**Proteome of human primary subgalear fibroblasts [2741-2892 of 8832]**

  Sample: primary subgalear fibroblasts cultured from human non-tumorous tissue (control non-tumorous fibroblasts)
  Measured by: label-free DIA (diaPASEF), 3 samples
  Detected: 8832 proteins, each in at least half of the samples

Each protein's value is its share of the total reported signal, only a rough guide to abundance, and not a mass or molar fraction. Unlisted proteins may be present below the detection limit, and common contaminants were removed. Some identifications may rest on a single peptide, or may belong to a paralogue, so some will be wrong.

| rank | symbol | protein id | description | share (ppm) | seen in |
| --- | --- | --- | --- | --- | --- |
| 2741 | RNF13 | O43567 | E3 ubiquitin-protein ligase RNF13 | 53 | 3/3 |
| 2742 | PTPN1 | P18031 | Tyrosine-protein phosphatase non-receptor type 1 | 53 | 3/3 |
| 2743 | PTK2 | Q05397 | Focal adhesion kinase 1 | 53 | 3/3 |
| 2744 | PCYT1A | P49585 | Choline-phosphate cytidylyltransferase A | 53 | 3/3 |
| 2745 | PKN1 | Q16512 | Serine/threonine-protein kinase N1 | 53 | 3/3 |
| 2746 | VWA5A | O00534 | von Willebrand factor A domain-containing protein 5A | 52 | 3/3 |
| 2747 | TMEM245 | Q9H330 | Transmembrane protein 245 | 52 | 3/3 |
| 2748 | HCFC1 | P51610 | Host cell factor 1 | 52 | 3/3 |
| 2749 | PIEZO1 | Q92508 | Piezo-type mechanosensitive ion channel component 1 | 52 | 3/3 |
| 2750 | ASL | P04424 | Argininosuccinate lyase | 52 | 3/3 |
| 2751 | NUP155 | O75694 | Nuclear pore complex protein Nup155 | 52 | 3/3 |
| 2752 | GFM2 | Q969S9 | Ribosome-releasing factor 2, mitochondrial | 52 | 3/3 |
| 2753 | RPS4Y1 | P22090 | Small ribosomal subunit protein eS4, Y isoform 1 | 52 | 2/3 |
| 2754 | TMEM104 | Q8NE00 | Transmembrane protein 104 | 52 | 3/3 |
| 2755 | PPP1CC | P36873 | Serine/threonine-protein phosphatase PP1-gamma catalytic subunit | 52 | 3/3 |
| 2756 | MRPL20 | Q9BYC9 | Large ribosomal subunit protein bL20m | 52 | 3/3 |
| 2757 | SQLE | Q14534 | Squalene monooxygenase | 52 | 3/3 |
| 2758 | DNAAF5 | Q86Y56 | Dynein axonemal assembly factor 5 | 52 | 3/3 |
| 2759 | FN3KRP | Q9HA64 | Ketosamine-3-kinase | 52 | 3/3 |
| 2760 | SUN2 | Q9UH99 | SUN domain-containing protein 2 | 52 | 3/3 |
| 2761 | SYAP1 | Q96A49 | Synapse-associated protein 1 | 52 | 3/3 |
| 2762 | PAWR | Q96IZ0 | PRKC apoptosis WT1 regulator protein | 52 | 3/3 |
| 2763 | BCKDHB | P21953 | 2-oxoisovalerate dehydrogenase subunit beta, mitochondrial | 52 | 3/3 |
| 2764 | NUP98 | P52948 | Nuclear pore complex protein Nup98-Nup96 | 52 | 3/3 |
| 2765 | DPY19L1 | Q2PZI1 | Protein C-mannosyl-transferase DPY19L1 | 52 | 3/3 |
| 2766 | YARS2 | Q9Y2Z4 | Tyrosine--tRNA ligase, mitochondrial | 52 | 3/3 |
| 2767 | MPHOSPH10 | O00566 | U3 small nucleolar ribonucleoprotein protein MPP10 | 52 | 3/3 |
| 2768 | GSK3B | P49841 | Glycogen synthase kinase-3 beta | 52 | 3/3 |
| 2769 | PLPP6 | Q8IY26 | Polyisoprenoid diphosphate/phosphate phosphohydrolase PLPP6 | 52 | 3/3 |
| 2770 | PAM | P19021 | Peptidyl-glycine alpha-amidating monooxygenase | 52 | 3/3 |
| 2771 | EIF2B1 | Q14232 | Translation initiation factor eIF2B subunit alpha | 52 | 3/3 |
| 2772 | PNPO | Q9NVS9 | Pyridoxine-5'-phosphate oxidase | 52 | 3/3 |
| 2773 | HGH1 | Q9BTY7 | Protein HGH1 homolog | 52 | 3/3 |
| 2774 | VPS41 | P49754 | Vacuolar protein sorting-associated protein 41 homolog | 52 | 3/3 |
| 2775 | MAN1A1 | P33908 | Mannosyl-oligosaccharide 1,2-alpha-mannosidase IA | 52 | 3/3 |
| 2776 | UCHL5 | Q9Y5K5 | Ubiquitin carboxyl-terminal hydrolase isozyme L5 | 52 | 3/3 |
| 2777 | LIPA | P38571 | Lysosomal acid lipase/cholesteryl ester hydrolase | 52 | 3/3 |
| 2778 | SMAD4 | Q13485 | Mothers against decapentaplegic homolog 4 | 52 | 3/3 |
| 2779 | ERC1 | Q8IUD2 | ELKS/Rab6-interacting/CAST family member 1 | 52 | 3/3 |
| 2780 | BNIP1 | Q12981 | Vesicle transport protein SEC20 | 52 | 3/3 |
| 2781 | GOLGA7 | Q7Z5G4 | Golgin subfamily A member 7 | 52 | 3/3 |
| 2782 | P2RX4 | Q99571 | P2X purinoceptor 4 | 52 | 3/3 |
| 2783 | PRPSAP1 | Q14558 | Phosphoribosyl pyrophosphate synthase-associated protein 1 | 52 | 3/3 |
| 2784 | GLMN | Q92990 | Glomulin | 52 | 3/3 |
| 2785 | PRPS2 | P11908 | Ribose-phosphate pyrophosphokinase 2 | 52 | 3/3 |
| 2786 | SLC35B2 | Q8TB61 | Adenosine 3'-phospho 5'-phosphosulfate transporter 1 | 51 | 3/3 |
| 2787 | RENBP | P51606 | N-acylglucosamine 2-epimerase | 51 | 3/3 |
| 2788 | CD99L2 | Q8TCZ2 | CD99 antigen-like protein 2 | 51 | 3/3 |
| 2789 | PABPN1 | Q86U42 | Polyadenylate-binding protein 2 | 51 | 3/3 |
| 2790 | ASPSCR1 | Q9BZE9 | Tether containing UBX domain for GLUT4 | 51 | 3/3 |
| 2791 | EIF2B3 | Q9NR50 | Translation initiation factor eIF2B subunit gamma | 51 | 3/3 |
| 2792 | CACUL1 | Q86Y37 | CDK2-associated and cullin domain-containing protein 1 | 51 | 3/3 |
| 2793 | ZNF428 | Q96B54 | Zinc finger protein 428 | 51 | 3/3 |
| 2794 | MTOR | P42345 | Serine/threonine-protein kinase mTOR | 51 | 3/3 |
| 2795 | SART3 | Q15020 | Spliceosome associated factor 3, U4/U6 recycling protein | 51 | 3/3 |
| 2796 | NDUFA8 | P51970 | NADH dehydrogenase [ubiquinone] 1 alpha subcomplex subunit 8 | 51 | 3/3 |
| 2797 | GLT8D1 | Q68CQ7 | Glycosyltransferase 8 domain-containing protein 1 | 51 | 3/3 |
| 2798 | EML2 | O95834 | Echinoderm microtubule-associated protein-like 2 | 51 | 3/3 |
| 2799 | TOR1AIP2 | Q8NFQ8 | Torsin-1A-interacting protein 2 | 51 | 3/3 |
| 2800 | DIS3 | Q9Y2L1 | Exosome complex exonuclease RRP44 | 51 | 3/3 |
| 2801 | MYOM2 | P54296 | Myomesin-2 | 51 | 3/3 |
| 2802 | MRPL9 | Q9BYD2 | Large ribosomal subunit protein bL9m | 51 | 3/3 |
| 2803 | WDR26 | Q9H7D7 | WD repeat-containing protein 26 | 51 | 3/3 |
| 2804 | USP7 | Q93009 | Ubiquitin carboxyl-terminal hydrolase 7 | 51 | 3/3 |
| 2805 | SIRPA | P78324 | Tyrosine-protein phosphatase non-receptor type substrate 1 | 51 | 3/3 |
| 2806 | AKAP9 | Q99996 | A-kinase anchor protein 9 | 51 | 3/3 |
| 2807 | CYP27A1 | Q02318 | Sterol 26-hydroxylase, mitochondrial | 51 | 3/3 |
| 2808 | WDR19 | Q8NEZ3 | WD repeat-containing protein 19 | 51 | 3/3 |
| 2809 | CLINT1 | Q14677 | Clathrin interactor 1 | 50 | 3/3 |
| 2810 | ERI3 | O43414 | ERI1 exoribonuclease 3 | 50 | 3/3 |
| 2811 | ITFG1 | Q8TB96 | T-cell immunomodulatory protein | 50 | 3/3 |
| 2812 | DCUN1D3 | Q8IWE4 | DCN1-like protein 3 | 50 | 3/3 |
| 2813 | ANKS1A | Q92625 | Ankyrin repeat and SAM domain-containing protein 1A | 50 | 3/3 |
| 2814 | PPOX | P50336 | Protoporphyrinogen oxidase | 50 | 3/3 |
| 2815 | WDR6 | Q9NNW5 | tRNA (34-2'-O)-methyltransferase regulator WDR6 | 50 | 3/3 |
| 2816 | GTF2F1 | P35269 | General transcription factor IIF subunit 1 | 50 | 3/3 |
| 2817 | POMGNT2 | Q8NAT1 | Protein O-linked-mannose beta-1,4-N-acetylglucosaminyltransferase 2 | 50 | 3/3 |
| 2818 | ATAD3C | Q5T2N8 | ATPase family AAA domain-containing protein 3C | 50 | 3/3 |
| 2819 | TIMM13 | Q9Y5L4 | Mitochondrial import inner membrane translocase subunit Tim13 | 50 | 3/3 |
| 2820 | CALCOCO1 | Q9P1Z2 | Calcium-binding and coiled-coil domain-containing protein 1 | 50 | 3/3 |
| 2821 | ACSS3 | Q9H6R3 | Acyl-CoA synthetase short-chain family member 3, mitochondrial | 50 | 3/3 |
| 2822 | CMTR1 | Q8N1G2 | Cap-specific mRNA (nucleoside-2'-O-)-methyltransferase 1 | 50 | 3/3 |
| 2823 | DENND4C | Q5VZ89 | DENN domain-containing protein 4C | 50 | 3/3 |
| 2824 | CSTF3 | Q12996 | Cleavage stimulation factor subunit 3 | 50 | 3/3 |
| 2825 | SP100 | P23497 | Nuclear autoantigen Sp-100 | 50 | 3/3 |
| 2826 | EHHADH | Q08426 | Peroxisomal bifunctional enzyme | 50 | 3/3 |
| 2827 | FKBP8 | Q14318 | Peptidyl-prolyl cis-trans isomerase FKBP8 | 50 | 3/3 |
| 2828 | ANK1 | P16157 | Ankyrin-1 | 50 | 3/3 |
| 2829 | PIP4K2B | P78356 | Phosphatidylinositol 5-phosphate 4-kinase type-2 beta | 50 | 3/3 |
| 2830 | RNF213 | Q63HN8 | E3 ubiquitin-protein ligase RNF213 | 50 | 3/3 |
| 2831 | GOSR2 | O14653 | Golgi SNAP receptor complex member 2 | 50 | 3/3 |
| 2832 | KIF27 | Q86VH2 | Kinesin-like protein KIF27 | 50 | 3/3 |
| 2833 | ACOX2 | Q99424 | Peroxisomal acyl-coenzyme A oxidase 2 | 50 | 3/3 |
| 2834 | CDS2 | O95674 | Phosphatidate cytidylyltransferase 2 | 50 | 3/3 |
| 2835 | XPO7 | Q9UIA9 | Exportin-7 | 50 | 3/3 |
| 2836 | CBX5 | P45973 | Chromobox protein homolog 5 | 50 | 3/3 |
| 2837 | ZC3H7B | Q9UGR2 | Zinc finger CCCH domain-containing protein 7B | 50 | 3/3 |
| 2838 | WIPF1 | O43516 | WAS/WASL-interacting protein family member 1 | 50 | 3/3 |
| 2839 | TBCE | Q15813 | Tubulin-specific chaperone E | 50 | 3/3 |
| 2840 | FTO | Q9C0B1 | Alpha-ketoglutarate-dependent dioxygenase FTO | 50 | 3/3 |
| 2841 | CD68 | P34810 | Macrosialin | 50 | 3/3 |
| 2842 | PTPN12 | Q05209 | Tyrosine-protein phosphatase non-receptor type 12 | 50 | 3/3 |
| 2843 | LUC7L | Q9NQ29 | Putative RNA-binding protein Luc7-like 1 | 50 | 3/3 |
| 2844 | FCHO2 | Q0JRZ9 | F-BAR domain only protein 2 | 50 | 3/3 |
| 2845 | NEDD4 | P46934 | E3 ubiquitin-protein ligase NEDD4 | 50 | 3/3 |
| 2846 | PPCS | Q9HAB8 | Phosphopantothenate--cysteine ligase | 50 | 3/3 |
| 2847 | JPT2 | Q9H910 | Jupiter microtubule associated homolog 2 | 50 | 3/3 |
| 2848 | PARP10 | Q53GL7 | Protein mono-ADP-ribosyltransferase PARP10 | 50 | 3/3 |
| 2849 | QKI | Q96PU8 | KH domain-containing RNA-binding protein QKI | 50 | 3/3 |
| 2850 | MIA3 | Q5JRA6 | Transport and Golgi organization protein 1 homolog | 50 | 3/3 |
| 2851 | CRTC1 | Q6UUV9 | CREB-regulated transcription coactivator 1 | 49 | 3/3 |
| 2852 | PLCD3 | Q8N3E9 | 1-phosphatidylinositol 4,5-bisphosphate phosphodiesterase delta-3 | 49 | 3/3 |
| 2853 | COBLL1 | Q53SF7 | Cordon-bleu protein-like 1 | 49 | 3/3 |
| 2854 | RMC1 | Q96DM3 | Regulator of MON1-CCZ1 complex | 49 | 3/3 |
| 2855 | UBLCP1 | Q8WVY7 | Ubiquitin-like domain-containing CTD phosphatase 1 | 49 | 3/3 |
| 2856 | ATP6V0A2 | Q9Y487 | V-type proton ATPase 116 kDa subunit a 2 | 49 | 3/3 |
| 2857 | TFCP2 | Q12800 | Alpha-globin transcription factor CP2 | 49 | 3/3 |
| 2858 | SLAIN2 | Q9P270 | SLAIN motif-containing protein 2 | 49 | 3/3 |
| 2859 | VPS25 | Q9BRG1 | Vacuolar protein-sorting-associated protein 25 | 49 | 3/3 |
| 2860 | ELFN1 | P0C7U0 | Protein ELFN1 | 49 | 3/3 |
| 2861 | NIT1 | Q86X76 | Deaminated glutathione amidase | 49 | 3/3 |
| 2862 | FAM91A1 | Q658Y4 | Protein FAM91A1 | 49 | 3/3 |
| 2863 | DCXR | Q7Z4W1 | L-xylulose reductase | 49 | 3/3 |
| 2864 | TRIP13 | Q15645 | Pachytene checkpoint protein 2 homolog | 49 | 3/3 |
| 2865 | DR1 | Q01658 | Protein Dr1 | 49 | 3/3 |
| 2866 | TMEM120B | A0PK00 | Transmembrane protein 120B | 49 | 3/3 |
| 2867 | DDX19B | Q9UMR2 | ATP-dependent RNA helicase DDX19B | 49 | 3/3 |
| 2868 | GMDS | O60547 | GDP-mannose 4,6 dehydratase | 49 | 3/3 |
| 2869 | TACC1 | O75410 | Transforming acidic coiled-coil-containing protein 1 | 49 | 3/3 |
| 2870 | RAB40C | Q96S21 | Ras-related protein Rab-40C | 49 | 3/3 |
| 2871 | IPO11 | Q9UI26 | Importin-11 | 49 | 3/3 |
| 2872 | PELO | Q9BRX2 | Protein pelota homolog | 49 | 3/3 |
| 2873 | ZC3H15 | Q8WU90 | Zinc finger CCCH domain-containing protein 15 | 49 | 3/3 |
| 2874 | DHRS4 | Q9BTZ2 | Dehydrogenase/reductase SDR family member 4 | 49 | 3/3 |
| 2875 | SMPDL3A | Q92484 | Cyclic GMP-AMP phosphodiesterase SMPDL3A | 49 | 3/3 |
| 2876 | MRPS18B | Q9Y676 | Small ribosomal subunit protein mS40 | 49 | 3/3 |
| 2877 | ATP6V1E2 | Q96A05 | V-type proton ATPase subunit E 2 | 49 | 3/3 |
| 2878 | NAXD | Q8IW45 | ATP-dependent (S)-NAD(P)H-hydrate dehydratase | 49 | 3/3 |
| 2879 | SLC27A4 | Q6P1M0 | Long-chain fatty acid transport protein 4 | 49 | 3/3 |
| 2880 | SIRT5 | Q9NXA8 | NAD-dependent protein deacylase sirtuin-5, mitochondrial | 49 | 3/3 |
| 2881 | CMC1 | Q7Z7K0 | COX assembly mitochondrial protein homolog | 49 | 3/3 |
| 2882 | GOLGA3 | Q08378 | Golgin subfamily A member 3 | 49 | 3/3 |
| 2883 | SRGAP2 | O75044 | SLIT-ROBO Rho GTPase-activating protein 2 | 48 | 3/3 |
| 2884 | PLPBP | O94903 | Pyridoxal phosphate homeostasis protein | 48 | 3/3 |
| 2885 | CEP170 | Q5SW79 | Centrosomal protein of 170 kDa | 48 | 3/3 |
| 2886 | RRM1 | P23921 | Ribonucleoside-diphosphate reductase large subunit | 48 | 3/3 |
| 2887 | MTHFD2 | P13995 | Bifunctional methylenetetrahydrofolate dehydrogenase/cyclohydrolase, mitochondrial | 48 | 3/3 |
| 2888 | DDX24 | Q9GZR7 | ATP-dependent RNA helicase DDX24 | 48 | 3/3 |
| 2889 | ATXN2 | Q99700 | Ataxin-2 | 48 | 3/3 |
| 2890 | ABLIM1 | O14639 | Actin-binding LIM protein 1 | 48 | 3/3 |
| 2891 | PPP4R1 | Q8TF05 | Serine/threonine-protein phosphatase 4 regulatory subunit 1 | 48 | 3/3 |
| 2892 | MRPL1 | Q9BYD6 | Large ribosomal subunit protein uL1m | 48 | 3/3 |